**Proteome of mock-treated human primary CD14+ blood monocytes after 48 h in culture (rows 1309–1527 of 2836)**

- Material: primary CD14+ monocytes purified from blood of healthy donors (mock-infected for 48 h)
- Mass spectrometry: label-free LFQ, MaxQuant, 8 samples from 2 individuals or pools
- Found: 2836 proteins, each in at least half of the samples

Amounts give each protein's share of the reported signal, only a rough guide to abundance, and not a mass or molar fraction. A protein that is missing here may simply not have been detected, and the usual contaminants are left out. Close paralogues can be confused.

| gene name | description | amount (ppm) |
| --- | --- | --- |
| ACOX1 | Peroxisomal acyl-coenzyme A oxidase 1 | 66 |
| SRSF6 | Serine/arginine-rich splicing factor 6 | 66 |
| PLCG2 | 1-phosphatidylinositol 4,5-bisphosphate phosphodiesterase gamma-2 | 66 |
| RNASE2 | Non-secretory ribonuclease | 66 |
| EIF4G2 | Eukaryotic translation initiation factor 4 gamma 2 | 66 |
| LRRC25 | Leucine-rich repeat-containing protein 25 | 65 |
| STX7 | Syntaxin-7 | 65 |
| PPP2R2A | Serine/threonine-protein phosphatase 2A 55 kDa regulatory subunit B alpha isoform | 65 |
| SNX1 | Sorting nexin-1 | 65 |
| ECHDC1 | Ethylmalonyl-CoA decarboxylase | 65 |
| VPS33A | Vacuolar protein sorting-associated protein 33A | 65 |
| ALDH6A1 | Methylmalonate-semialdehyde/malonate-semialdehyde dehydrogenase [acylating], mitochondrial | 64 |
| RPS6KA1 | Ribosomal protein S6 kinase alpha-1 | 64 |
| ARL8A | ADP-ribosylation factor-like protein 8A | 64 |
| IPO5 | Importin-5 | 64 |
| PIK3R1 | Phosphatidylinositol 3-kinase regulatory subunit alpha | 64 |
| EIF5 | Eukaryotic translation initiation factor 5 | 64 |
| ADAM10 | Disintegrin and metalloproteinase domain-containing protein 10 | 64 |
| COQ6 | Ubiquinone biosynthesis monooxygenase COQ6, mitochondrial | 64 |
| NEK7 | Serine/threonine-protein kinase Nek7 | 64 |
| MPST | 3-mercaptopyruvate sulfurtransferase | 64 |
| SEH1L | Nucleoporin SEH1 | 64 |
| LIMS1 | LIM and senescent cell antigen-like-containing domain protein 1 | 63 |
| SRI | Sorcin | 63 |
| ATP6V0C | V-type proton ATPase 16 kDa proteolipid subunit c | 63 |
| MOSPD2 | Motile sperm domain-containing protein 2 | 63 |
| PURA | Transcriptional activator protein Pur-alpha | 63 |
| ATP2A3 | Sarcoplasmic/endoplasmic reticulum calcium ATPase 3 | 63 |
| CCDC47 | PAT complex subunit CCDC47 | 63 |
| RBM3 | RNA-binding protein 3 | 63 |
| SNRNP70 | U1 small nuclear ribonucleoprotein 70 kDa | 63 |
| GSDMD | Gasdermin-D | 63 |
| RAP1GDS1 | Rap1 GTPase-GDP dissociation stimulator 1 | 63 |
| SCFD1 | Sec1 family domain-containing protein 1 | 63 |
| PARP1 | Poly [ADP-ribose] polymerase 1 | 62 |
| MESD | LRP chaperone MESD | 62 |
| MAT2A | S-adenosylmethionine synthase isoform type-2 | 62 |
| ZNF207 | BUB3-interacting and GLEBS motif-containing protein ZNF207 | 62 |
| NUP160 | Nuclear pore complex protein Nup160 | 62 |
| AIMP2 | Aminoacyl tRNA synthase complex-interacting multifunctional protein 2 | 62 |
| GFPT1 | Glutamine--fructose-6-phosphate aminotransferase [isomerizing] 1 | 62 |
| USP9X | Ubiquitin carboxyl-terminal hydrolase 9X | 61 |
| AK3 | GTP:AMP phosphotransferase AK3, mitochondrial | 61 |
| H6PD | GDH/6PGL endoplasmic bifunctional protein | 61 |
| BID | BH3-interacting domain death agonist | 61 |
| ACSS2 | Acetyl-coenzyme A synthetase, cytoplasmic | 61 |
| BLMH | Bleomycin hydrolase | 61 |
| MPDU1 | Mannose-P-dolichol utilization defect 1 protein | 61 |
| FPR2 | N-formyl peptide receptor 2 | 61 |
| RAP1A | Ras-related protein Rap-1A | 61 |
| EMC1 | ER membrane protein complex subunit 1 | 61 |
| DGKA | Diacylglycerol kinase alpha | 60 |
| ITPRIP | Inositol 1,4,5-trisphosphate receptor-interacting protein | 60 |
| GBE1 | 1,4-alpha-glucan-branching enzyme | 60 |
| NDUFS8 | NADH dehydrogenase [ubiquinone] iron-sulfur protein 8, mitochondrial | 60 |
| AMPD3 | AMP deaminase 3 | 60 |
| RUFY1 | RUN and FYVE domain-containing protein 1 | 60 |
| DTYMK | Thymidylate kinase | 60 |
| MGST2 | Microsomal glutathione S-transferase 2 | 60 |
| CRLF3 | Cytokine receptor-like factor 3 | 59 |
| SUMF2 | Inactive C-alpha-formylglycine-generating enzyme 2 | 59 |
| G3BP1 | Ras GTPase-activating protein-binding protein 1 | 59 |
| VPS11 | Vacuolar protein sorting-associated protein 11 homolog | 59 |
| FPR1 | fMet-Leu-Phe receptor | 59 |
| NDUFB5 | NADH dehydrogenase [ubiquinone] 1 beta subcomplex subunit 5, mitochondrial | 59 |
| ABCF1 | ATP-binding cassette sub-family F member 1 | 59 |
| APAF1 | Apoptotic protease-activating factor 1 | 59 |
| NLRC4 | NLR family CARD domain-containing protein 4 | 59 |
| RRAGA/RRAGB | Ras-related GTP-binding protein A | 59 |
| NDUFA12 | NADH dehydrogenase [ubiquinone] 1 alpha subcomplex subunit 12 | 59 |
| MAP2K6 | Dual specificity mitogen-activated protein kinase kinase 6 | 58 |
| ATP6V0A1 | V-type proton ATPase 116 kDa subunit a 1 | 58 |
| ACAP2 | Arf-GAP with coiled-coil, ANK repeat and PH domain-containing protein 2 | 58 |
| QKI | KH domain-containing RNA-binding protein QKI | 58 |
| DUSP3 | Dual specificity protein phosphatase 3 | 58 |
| SNU13 | NHP2-like protein 1 | 58 |
| SASH3 | SAM and SH3 domain-containing protein 3 | 58 |
| RPL32 | Large ribosomal subunit protein eL32 | 58 |
| NEK9 | Serine/threonine-protein kinase Nek9 | 58 |
| NDUFV2 | NADH dehydrogenase [ubiquinone] flavoprotein 2, mitochondrial | 58 |
| ENG | Endoglin | 58 |
| RANBP1 | Ran-specific GTPase-activating protein | 58 |
| HSPH1 | Heat shock protein 105 kDa | 57 |
| XAB2 | Pre-mRNA-splicing factor SYF1 | 57 |
| SLC30A7 | Zinc transporter 7 | 57 |
| SOAT1 | Sterol O-acyltransferase 1 | 57 |
| PSTPIP1 | Proline-serine-threonine phosphatase-interacting protein 1 | 57 |
| PRPF4 | U4/U6 small nuclear ribonucleoprotein Prp4 | 57 |
| PLIN2 | Perilipin-2 | 57 |
| UMPS | Uridine 5'-monophosphate synthase | 57 |
| COPS5 | COP9 signalosome complex subunit 5 | 57 |
| NRBP1 | Nuclear receptor-binding protein | 57 |
| MT-ND4 | NADH-ubiquinone oxidoreductase chain 4 | 57 |
| WDFY1 | WD repeat and FYVE domain-containing protein 1 | 57 |
| SWAP70 | Switch-associated protein 70 | 57 |
| TM9SF2 | Transmembrane 9 superfamily member 2 | 56 |
| SLC25A10 | Mitochondrial dicarboxylate carrier | 56 |
| SARNP | SAP domain-containing ribonucleoprotein | 56 |
| LYPLA2 | Acyl-protein thioesterase 2 | 56 |
| PREB | Guanine nucleotide-exchange factor SEC12 | 56 |
| DDX18 | ATP-dependent RNA helicase DDX18 | 56 |
| ISOC2 | Isochorismatase domain-containing protein 2 | 56 |
| MAT2B | Methionine adenosyltransferase 2 subunit beta | 56 |
| CERS2 | Ceramide synthase 2 | 56 |
| ACOX3 | Peroxisomal acyl-coenzyme A oxidase 3 | 56 |
| DYNLL1/DYNLL2 | Dynein light chain 1, cytoplasmic | 56 |
| PPT1 | Palmitoyl-protein thioesterase 1 | 56 |
| SRP14 | Signal recognition particle 14 kDa protein | 56 |
| RPP30 | Ribonuclease P protein subunit p30 | 56 |
| SRM | Spermidine synthase | 55 |
| CISD2 | CDGSH iron-sulfur domain-containing protein 2 | 55 |
| ARHGAP17 | Rho GTPase-activating protein 17 | 55 |
| CDS2 | Phosphatidate cytidylyltransferase 2 | 55 |
| TXNL1 | Thioredoxin-like protein 1 | 55 |
| PIK3AP1 | Phosphoinositide 3-kinase adapter protein 1 | 55 |
| COPZ1 | Coatomer subunit zeta-1 | 55 |
| TAF1L/TAF1 | Transcription initiation factor TFIID subunit 1-like | 55 |
| HAT1 | Histone acetyltransferase type B catalytic subunit | 55 |
| AP3S1 | AP-3 complex subunit sigma-1 | 55 |
| RENBP | N-acylglucosamine 2-epimerase | 55 |
| CCDC22 | Coiled-coil domain-containing protein 22 | 55 |
| GBP2 | Guanylate-binding protein 2 | 55 |
| RSU1 | Ras suppressor protein 1 | 55 |
| IKBKB | Inhibitor of nuclear factor kappa-B kinase subunit beta | 54 |
| CLN6 | Ceroid-lipofuscinosis neuronal protein 6 | 54 |
| TBCB | Tubulin-folding cofactor B | 54 |
| AK4 | Adenylate kinase 4, mitochondrial | 54 |
| OSBPL8 | Oxysterol-binding protein-related protein 8 | 54 |
| UBE2K | Ubiquitin-conjugating enzyme E2 K | 54 |
| HNRNPDL | Heterogeneous nuclear ribonucleoprotein D-like | 54 |
| PDS5A | Sister chromatid cohesion protein PDS5 homolog A | 54 |
| CD33 | Myeloid cell surface antigen CD33 | 54 |
| HLA-DPA1 | HLA class II histocompatibility antigen, DP alpha 1 chain | 54 |
| SF1 | Splicing factor 1 | 54 |
| AGFG1 | Arf-GAP domain and FG repeat-containing protein 1 | 54 |
| MARCKS | Myristoylated alanine-rich C-kinase substrate | 54 |
| SORD | Sorbitol dehydrogenase | 53 |
| EWSR1 | RNA-binding protein EWS | 53 |
| AP2S1 | AP-2 complex subunit sigma | 53 |
| UBE2I | SUMO-conjugating enzyme UBC9 | 53 |
| PTPN12 | Tyrosine-protein phosphatase non-receptor type 12 | 53 |
| PI4KA | Phosphatidylinositol 4-kinase alpha | 53 |
| TIMM44 | Mitochondrial import inner membrane translocase subunit TIM44 | 53 |
| SYNE3 | Nesprin-3 | 53 |
| CDC73 | Parafibromin | 53 |
| RNASE6 | Ribonuclease K6 | 53 |
| TMEM11 | Transmembrane protein 11, mitochondrial | 53 |
| BNIP2 | BCL2/adenovirus E1B 19 kDa protein-interacting protein 2 | 53 |
| PNPLA6 | Patatin-like phospholipase domain-containing protein 6 | 52 |
| GSS | Glutathione synthetase | 52 |
| CBX3 | Chromobox protein homolog 3 | 52 |
| RER1 | Protein RER1 | 52 |
| CDIPT | CDP-diacylglycerol--inositol 3-phosphatidyltransferase | 52 |
| RBM39 | RNA-binding protein 39 | 52 |
| USP39 | Ubiquitin carboxyl-terminal hydrolase 39 | 52 |
| VPS39 | Vam6/Vps39-like protein | 52 |
| EXOC4 | Exocyst complex component 4 | 52 |
| MMS19 | MMS19 nucleotide excision repair protein homolog | 51 |
| TOP1 | DNA topoisomerase 1 | 51 |
| APPL1 | DCC-interacting protein 13-alpha | 51 |
| UNC93B1 | Protein unc-93 homolog B1 | 51 |
| CRYBG1 | Beta/gamma crystallin domain-containing protein 1 | 51 |
| RAVER1 | Ribonucleoprotein PTB-binding 1 | 51 |
| PLD3 | 5'-3' exonuclease PLD3 | 51 |
| NDUFB9 | NADH dehydrogenase [ubiquinone] 1 beta subcomplex subunit 9 | 51 |
| ICAM1 | Intercellular adhesion molecule 1 | 51 |
| PRKAG1 | 5'-AMP-activated protein kinase subunit gamma-1 | 51 |
| PLPBP | Pyridoxal phosphate homeostasis protein | 51 |
| MAPK15 | Mitogen-activated protein kinase 15 | 51 |
| PTGES2 | Prostaglandin E synthase 2 | 51 |
| SGSH | N-sulphoglucosamine sulphohydrolase | 50 |
| GLRX3 | Glutaredoxin-3 | 50 |
| SKIC8 | Superkiller complex protein 8 | 50 |
| ITGB1 | Integrin beta-1 | 50 |
| SEC62 | Translocation protein SEC62 | 50 |
| FCER1G | High affinity immunoglobulin epsilon receptor subunit gamma | 50 |
| CTSA | Lysosomal protective protein | 50 |
| RBBP7 | Histone-binding protein RBBP7 | 49 |
| XRN2 | 5'-3' exoribonuclease 2 | 49 |
| DPAGT1 | UDP-N-acetylglucosamine--dolichyl-phosphate N-acetylglucosaminephosphotransferase | 49 |
| IFIT3 | Interferon-induced protein with tetratricopeptide repeats 3 | 49 |
| GMPPA | Mannose-1-phosphate guanylyltransferase regulatory subunit alpha | 49 |
| DNPEP | Aspartyl aminopeptidase | 49 |
| VPS4A | Vacuolar protein sorting-associated protein 4A | 49 |
| RHEB | GTP-binding protein Rheb | 49 |
| NDUFC2/NDUFC2-KCTD14 | NADH dehydrogenase [ubiquinone] 1 subunit C2 | 49 |
| VPS26C | Vacuolar protein sorting-associated protein 26C | 49 |
| CASP8 | Caspase-8 | 49 |
| SLC27A1 | Long-chain fatty acid transport protein 1 | 49 |
| PRKAR2A | cAMP-dependent protein kinase type II-alpha regulatory subunit | 49 |
| RPL19 | Large ribosomal subunit protein eL19 | 49 |
| VNN1 | Pantetheinase | 49 |
| REL | Proto-oncogene c-Rel | 49 |
| SPG21 | Maspardin | 48 |
| PITPNA | Phosphatidylinositol transfer protein alpha isoform | 48 |
| PDIA5 | Protein disulfide-isomerase A5 | 48 |
| RCC1 | Regulator of chromosome condensation | 48 |
| CHCHD3 | MICOS complex subunit MIC19 | 48 |
| ILKAP | Integrin-linked kinase-associated serine/threonine phosphatase 2C | 48 |
| CTPS1 | CTP synthase 1 | 48 |
| PPCS | Phosphopantothenate--cysteine ligase | 48 |
| CSRP1 | Cysteine and glycine-rich protein 1 | 48 |
| UBA7 | Ubiquitin-like modifier-activating enzyme 7 | 48 |
| TNFAIP8 | Tumor necrosis factor alpha-induced protein 8 | 48 |
| OAS1 | 2'-5'-oligoadenylate synthase 1 | 48 |
| TUBB6 | Tubulin beta-6 chain | 48 |
| PSMD10 | 26S proteasome non-ATPase regulatory subunit 10 | 48 |
| CCDC93 | Coiled-coil domain-containing protein 93 | 48 |
| GFUS | GDP-L-fucose synthase | 47 |
| MTDH | Protein LYRIC | 47 |
| CHID1 | Chitinase domain-containing protein 1 | 47 |
| USP15 | Ubiquitin carboxyl-terminal hydrolase 15 | 47 |
| RHOT1 | Mitochondrial Rho GTPase 1 | 47 |
| TOR1A | Torsin-1A | 47 |
| SPTLC1 | Serine palmitoyltransferase 1 | 47 |
| FCAR | Immunoglobulin alpha Fc receptor | 47 |
| GLRX | Glutaredoxin-1 | 47 |
| PLSCR1 | Phospholipid scramblase 1 | 47 |
| UBE2M | NEDD8-conjugating enzyme Ubc12 | 47 |